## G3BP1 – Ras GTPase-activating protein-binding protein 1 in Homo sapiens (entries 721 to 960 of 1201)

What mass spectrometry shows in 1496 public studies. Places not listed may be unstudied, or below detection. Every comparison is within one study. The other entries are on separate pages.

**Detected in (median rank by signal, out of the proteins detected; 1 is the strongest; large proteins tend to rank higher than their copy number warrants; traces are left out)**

mature monocyte-derived dendritic cells (Homo sapiens with human herpesvirus 2); no. 1300 of 3800 (1 study)
skin-derived mast cells; no. 1300 of 4100 (1 study)
endometrium; no. 1300 of 4000 (1 study)
tumor interstitial fluid; no. 1000 of 2200 (1 study)
prostate tumor orthograft (Homo sapiens with Mus musculus); no. 1100 of 3000 (1 study)
white matter; no. 1800 of 6900 (1 study)
placenta; no. 960 of 2100 (2 studies, 930 to 990)
RMG-1 cells; no. 1100 of 2500 (1 study)
HepaRG cells; no. 1000 of 2200 (3 studies, 910 to 1100)
liver spheroids; no. 1700 of 5900 (1 study)
paraganglioma; no. 1300 of 3500 (1 study)
glomerulus; no. 940 of 1900 (3 studies, 680 to 960)
carotid atherosclerotic plaque; no. 1200 of 3000 (2 studies, 900 to 1500)
germinal vesicle oocytes; no. 1700 of 6000 (1 study)
embryo; no. 760 of 1200 (1 study)
duodenum; no. 810 of 1300 (2 studies, 620 to 990)
metastatic tumor; no. 1000 of 2100 (1 study)
placental villi; no. 1300 of 3200 (1 study)
gastric tumor tissue; no. 860 of 1500 (1 study)
kidney; no. 1200 of 3100 (8 studies, middle half 780 to 1400)
dermis; no. 1100 of 2500 (2 studies, 950 to 1300)
glomeruli; no. 1400 of 3800 (2 studies, 800 to 2000)
3D intestinal model (Homo sapiens with Entamoeba histolytica); no. 810 of 1200 (1 study)
macrophages; no. 1400 of 3600 (2 studies, 1300 to 1500)
skeletal muscle fibers; no. 1100 of 2200 (5 studies, 1000 to 1200)
honeycomb cyst airway; no. 1400 of 3500 (1 study)
maternal-fetal contact region; no. 810 of 1200 (1 study)
right atrium; no. 1700 of 5200 (2 studies, 1400 to 2000)
low-density neutrophils; no. 1300 of 3200 (1 study)
kidney tubulointerstitium; no. 1900 of 6800 (1 study)
midbrain organoids; no. 1600 of 4400 (2 studies, 1300 to 1800)
carotid artery; no. 1100 of 2200 (1 study)
thrombus; no. 1200 of 2300 (1 study)
ovarian carcinoma; no. 1600 of 4400 (1 study)
exocrine pancreas; no. 1900 of 5800 (2 studies, 1200 to 2500)
cardiac microtissue; no. 1400 of 3300 (1 study)
left ventricle; no. 1700 of 5000 (5 studies, 1400 to 1900)
hepatic progenitor cells; no. 1400 of 3400 (1 study)
lung alveoli; no. 1000 of 1700 (1 study)
adrenal gland; no. 2000 of 6300 (3 studies, 1400 to 2300)
heart; no. 1600 of 4300 (2 studies, 1200 to 2000)
prostate; no. 1200 of 2500 (3 studies, 1000 to 1400)
iPSC-derived midbrain dopaminergic neurons; no. 2000 of 6800 (2 studies, 1800 to 2200)
cartilage chondrocytes; no. 1400 of 3100 (1 study)
type 2 skeletal muscle fibers; no. 1100 of 1900 (1 study)
thyroid; no. 1100 of 1900 (1 study)
hepatocyte spheroids; no. 1400 of 3200 (3 studies, 1100 to 1700)
soleus muscle; no. 1700 of 4700 (2 studies)
epithelium overlying fibroblastic foci; no. 1300 of 2500 (1 study)
skull; no. 1800 of 5100 (1 study)
intestine; no. 1200 of 2400 (2 studies, 1000 to 1400)
neutrophils; no. 1600 of 3800 (2 studies)
small airway; no. 1300 of 2600 (1 study)
pancreatic stroma; no. 1200 of 2000 (1 study)
bronchoalveolar lavage fluid; no. 1800 of 4600 (1 study)
ileum; no. 1500 of 3500 (1 study)
hepatocytes; no. 1500 of 3500 (7 studies, 890 to 2000)
myocardium; no. 2000 of 6000 (1 study)
adipose tissue mast cells; no. 1400 of 3000 (1 study)
lymph node; no. 1200 of 2000 (1 study)
hepatocyte-like cells; no. 1500 of 3300 (1 study)
type 1 skeletal muscle fibers; no. 1100 of 1900 (1 study)
skeletal muscle; no. 1500 of 3000 (9 studies, middle half 1300 to 1600)
infrarenal aorta; no. 1300 of 2300 (1 study)
monocytes (Homo sapiens with Zika virus); no. 1400 of 2800 (1 study)
muscle-tendon tissue; no. 1500 of 3000 (1 study)
thoracic aorta; no. 2300 of 6800 (1 study)
kidney cortex; no. 1600 of 3100 (3 studies, 160 to 1600)
left atrium; no. 2000 of 5300 (1 study)
left ventricle myocardium; no. 1500 of 2800 (1 study)
sonicate fluid; no. 1500 of 2700 (1 study)
intestinal organoid monolayers (Homo sapiens with microbial community); no. 2200 of 6300 (1 study)
ovary; no. 1700 of 3600 (2 studies, 1500 to 1900)
2-cell embryo; no. 2200 of 6100 (1 study)
low-grade serous ovarian cancer cells; no. 1700 of 3400 (1 study)
skin mast cells; no. 1600 of 2900 (1 study)
colon submucosa/wall; no. 1600 of 3000 (1 study)
femoral artery; no. 1800 of 3600 (1 study)
visceral adipose tissue; no. 1500 of 2400 (2 studies, 1400 to 1500)
right atrial appendage; no. 1900 of 3900 (1 study)
iris; no. 1600 of 2800 (1 study)
fibroblastic foci; no. 1600 of 2700 (1 study)
proximal tubular epithelial cells; no. 2500 of 6400 (1 study)
bile duct; no. 2100 of 4600 (1 study)
amnion; no. 1500 of 2100 (1 study)
differentiated neural progenitor cells; no. 2500 of 5900 (1 study)
synovial membrane; no. 2700 of 7000 (1 study)
left atrial appendage; no. 1500 of 2200 (1 study)
iPSC-derived cardioids; no. 2300 of 4600 (1 study)
aortic valve; no. 2100 of 3800 (1 study)
differentiated neurons; no. 1900 of 3200 (1 study)
platelets; no. 2000 of 3500 (4 studies, 330 to 2600)
tear fluid; no. 1900 of 3100 (2 studies)
blood; no. 2100 of 3400 (1 study)
pleura; no. 2600 of 5500 (1 study)
3D bone model; no. 2000 of 3300 (1 study)
dentate gyrus; no. 2500 of 4900 (1 study)
frontal cortex; no. 2700 of 5500 (2 studies, 2500 to 2800)
blood neutrophils; no. 2400 of 4100 (5 studies, 1800 to 2700)
substantia nigra; no. 2800 of 5200 (1 study)
cerebellum; no. 2500 of 3900 (1 study)
premotor cortex; no. 2400 of 3700 (1 study)
sperm; no. 3300 of 6800 (2 studies, 3000 to 3700)
CHME3 cells; no. 2500 of 3800 (1 study)
temporal artery; no. 2600 of 4200 (1 study)
occipital artery; no. 2700 of 4200 (1 study)
interventricular septum; no. 3200 of 5400 (1 study)
hippocampus; no. 3100 of 5000 (2 studies, 2800 to 3400)
cerebral cortex; no. 3300 of 5500 (4 studies, 2600 to 3500)
perirhinal cortex; no. 3200 of 4900 (1 study)
temporal cortex; no. 3200 of 4800 (2 studies, 2900 to 3500)
entorhinal cortex; no. 3300 of 4800 (1 study)
prefrontal cortex; no. 5500 of 8500 (1 study)

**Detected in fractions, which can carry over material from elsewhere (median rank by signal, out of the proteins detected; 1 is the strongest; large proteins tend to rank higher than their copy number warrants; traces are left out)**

T-47D cells, extracellular vesicles; no. 28 of 690 (1 study)
fibroblasts, organelles (Homo sapiens with Murine respirovirus); no. 98 of 6700 (1 study)
fibroblasts, organelles; no. 110 of 6700 (1 study)
U2OS cells, microtubule-enriched residue; no. 130 of 2800 (1 study)
BEAS-2B cells, nucleus; no. 160 of 3600 (1 study)
BLaER1 cells, chromatin; no. 180 of 4800 (1 study)
Jurkat cells, nucleus; no. 120 of 1900 (1 study)
HCT116 cells, membranes; no. 160 of 3100 (2 studies, 140 to 170)
HEK293F cells, sucrose cushion pellet; no. 130 of 2000 (1 study)
SK-BR-3 cells, membranes; no. 150 of 2500 (1 study)
HEK293 cells, exported nanoparticle-condensate complexes; no. 150 of 2500 (1 study)
HL-60 cells, nucleus; no. 120 of 1300 (1 study)
LS1034 cells, culture medium; no. 250 of 5700 (1 study)
HNSCC cell lines, culture medium; no. 190 of 3000 (1 study)
Huh7 cells, polysomes (Homo sapiens with Zika virus); no. 110 of 960 (1 study)
HEK293 cells, cytosol; no. 220 of 3500 (1 study)
kidney organoids, cellular fraction; no. 250 of 4100 (1 study)
HEK293F cells, cytoplasm; no. 290 of 5700 (1 study)
HCT116 cells, cytoplasm; no. 210 of 3000 (2 studies, 160 to 260)
WI-26 fibroblasts, culture medium; no. 180 of 2000 (1 study)
C-33 A cells, cytoplasm; no. 190 of 2300 (1 study)
PNT2 cells, membranes; no. 220 of 3000 (1 study)
Huh7 cells, polysomes; no. 130 of 990 (1 study)
PC-3 cells, membranes; no. 290 of 4600 (1 study)
MIA PaCa-2 cells, membranes; no. 210 of 2300 (1 study)
mammary epithelial cells, ribosomes; no. 130 of 880 (1 study)
Huh7 cells, polysomes (Homo sapiens with Dengue virus); no. 130 of 880 (1 study)
fibroblasts, nucleus; no. 360 of 6600 (1 study)
Huh7 cells, polysomes (Homo sapiens with Poliovirus); no. 140 of 990 (1 study)
H1299 cells, nuclear inclusions; no. 260 of 3300 (1 study)
fibroblasts, nucleus (Homo sapiens with Murine respirovirus); no. 380 of 6600 (1 study)
MIA PaCa-2 cells, culture medium; no. 250 of 2600 (2 studies, 220 to 270)
A549 cells, nucleus; no. 190 of 1500 (1 study)
HEK293 cells, Sarkosyl-soluble fraction; no. 290 of 3300 (1 study)
HEK293F cells, cytosol; no. 270 of 2900 (1 study)
rhabdomyosarcoma cells, membranes; no. 350 of 4500 (1 study)
HEK293F cells, microsomes; no. 320 of 3500 (1 study)
U2OS cells, nucleus; no. 220 of 1600 (1 study)
HepG2 cells, mitochondria; no. 220 of 1700 (1 study)
NCI-H358 cells in decellularized lung scaffold, extracellular matrix extract (Homo sapiens with Rattus norvegicus); no. 310 of 3000 (1 study)
HCT116 cells, culture medium; no. 280 of 2400 (2 studies, 280 to 290)
SiHa cells, cytoplasm; no. 270 of 2200 (1 study)
OE21 cells, culture medium; no. 200 of 1200 (1 study)
U2OS cells, mitochondrial membranes; no. 350 of 3600 (1 study)
MDA-MB-231 cells, nucleus; no. 410 of 4600 (1 study)
HEK293 cells, soluble fraction; no. 400 of 4300 (1 study)
NGP cells, plasma membrane; no. 450 of 5500 (1 study)
BEAS-2B cells, cytoplasm; no. 380 of 3800 (1 study)
H2228 cells, culture medium; no. 220 of 1300 (1 study)
HEK293 cells, nucleus; no. 220 of 1200 (1 study)
HEK293 cells, nucleoplasm; no. 380 of 3700 (2 studies, 140 to 630)
HCT116 cells, nucleus; no. 360 of 3100 (4 studies, 140 to 650)
SW480 cells, culture medium; no. 400 of 3700 (2 studies, 300 to 500)
MDA-MB-231 cells, culture medium; no. 340 of 2700 (1 study)
SUIT-2 cells, culture medium; no. 290 of 1900 (1 study)
pancreatic ductal adenocarcinoma cells, secretome; no. 370 of 3100 (1 study)
MDA-MB-468 cells, culture medium; no. 330 of 2400 (1 study)
IMR-90 cells, soluble fraction; no. 570 of 7100 (1 study)
induced pluripotent stem cells, culture medium; no. 270 of 1600 (1 study)
H69AR cells, membranes; no. 200 of 830 (1 study)
engineered vascular tissue, soluble extract; no. 620 of 8100 (1 study)
PANC-1 cells, culture medium; no. 370 of 2800 (1 study)
HEK293 cells, culture medium; no. 350 of 2500 (1 study)
kidney organoids, extracellular matrix; no. 420 of 3500 (1 study)
pancreatic cancer cell lines, cell surface; no. 420 of 3600 (1 study)
pancreatic cancer cell lines, culture medium; no. 470 of 4100 (1 study)
fibroblasts, culture medium; no. 300 of 1700 (1 study)
JEG-3 cells, extracellular vesicles (Homo sapiens with Zika virus); no. 310 of 1600 (1 study)
HS-5 cells, culture medium; no. 340 of 1900 (1 study)
naive pluripotent stem cells, chromatin; no. 580 of 5600 (1 study)
foreskin fibroblasts, cytoplasm; no. 590 of 5900 (1 study)
KU812 cells, RNA-binding proteome; no. 290 of 1400 (1 study)
glioblastoma cells, mitochondria-associated membranes; no. 670 of 7500 (1 study)
NCCIT cells, membranes; no. 460 of 3400 (1 study)
H1975 cells, culture medium; no. 270 of 1200 (1 study)
breast cancer cell lines, culture medium; no. 300 of 1500 (1 study)
AC16 cells, extracellular vesicles; no. 370 of 2000 (1 study)
BxPC-3 cells, culture medium; no. 410 of 2600 (1 study)
KE-37 cells, centrosomes; no. 450 of 3000 (1 study)
Man-13 embryonic stem cells, culture medium; no. 400 of 2300 (1 study)
MDA-MB-231 cells, sheddome supernatant; no. 380 of 2100 (1 study)
MCF7 cells, extracellular vesicles; no. 430 of 2600 (1 study)
glioblastoma cells, culture medium; no. 420 of 2300 (2 studies, 270 to 560)
JEG-3 cells, extracellular vesicles; no. 350 of 1600 (1 study)
Huh7 cells, cytoplasm; no. 650 of 5700 (1 study)
HaCaT cells, culture medium; no. 310 of 1300 (1 study)
colorectal cancer cell lines, culture medium; no. 560 of 4100 (1 study)
H1703 cells, culture medium; no. 290 of 1100 (1 study)
RKO cells, culture medium; no. 420 of 2200 (1 study)
U937 cells, culture medium; no. 410 of 2100 (1 study)
pancreatic cancer cell lines, nucleus; no. 480 of 2800 (1 study)
HCT116 cells, mitochondria; no. 480 of 2700 (1 study)
cancer-associated fibroblasts, culture medium; no. 580 of 4100 (1 study)
HUVEC, culture medium; no. 520 of 3100 (1 study)
virions (Zaire ebolavirus with Homo sapiens); no. 540 of 3300 (1 study)
COLO 205 cells, culture medium; no. 440 of 2200 (1 study)
HEK293T cells, microsomes; no. 750 of 6400 (1 study)
MDS-L cells, nucleus; no. 470 of 2400 (1 study)
REH cells, nucleus; no. 360 of 1400 (1 study)
brain microvascular endothelial cells, culture medium; no. 390 of 1700 (1 study)
HEK293T cells, FUS droplets; no. 470 of 2400 (1 study)
H522 cells, culture medium; no. 340 of 1300 (1 study)
MIA PaCa-2 cells, soluble fraction; no. 430 of 2000 (1 study)
HEK293 cells, mitochondria; no. 570 of 3400 (5 studies, 530 to 1000)
lung cancer cell lines, culture medium; no. 630 of 4100 (1 study)
engineered vascular tissue, ECM-enriched extract (guanidine); no. 870 of 7800 (1 study)
A549 cells, early endosomes (Homo sapiens with Influenza A virus); no. 850 of 7400 (1 study)
iPSC-derived cardiac fibroblast matrix, decellularized extracellular matrix; no. 760 of 5700 (1 study)
MDA-MB-231 cells, cytosol; no. 650 of 4200 (1 study)
umbilical vein endothelial cells, mitochondria (Homo sapiens with Acinetobacter baumannii); no. 520 of 2600 (1 study)
fibroblasts, cytosol; no. 810 of 6100 (1 study)
NCI-H358 tumoroids, extracellular matrix extract; no. 530 of 2500 (1 study)
HEK293T cells, gel filtration complex fractions; no. 410 of 1500 (1 study)
THP-1 cells, culture medium; no. 480 of 2000 (1 study)
MDA-MB-231 cells, extracellular vesicles; no. 480 of 1900 (1 study)
LoVo cells, culture medium; no. 500 of 2100 (1 study)
K562 cells, NP-40-soluble fraction; no. 800 of 5400 (1 study)
apoptotic bodies, extracellular vesicles; no. 520 of 2200 (1 study)
fibroblasts, cytosol (Homo sapiens with Murine respirovirus); no. 850 of 5900 (1 study)
myotubes, culture medium; no. 560 of 2500 (1 study)
HEK293T cells, REEP5-positive ER membrane vesicles; no. 670 of 3700 (1 study)
Jurkat cells, extracellular vesicles; no. 720 of 4100 (2 studies, 600 to 840)
Caco-2 cells, culture medium; no. 530 of 2200 (1 study)
HT-29 cells, culture medium; no. 530 of 2200 (1 study)
pancreatic stellate cells, culture medium; no. 530 of 2100 (1 study)
dental pulp stem cells, culture medium; no. 570 of 2300 (1 study)
fibroblasts, mitochondria; no. 580 of 2300 (1 study)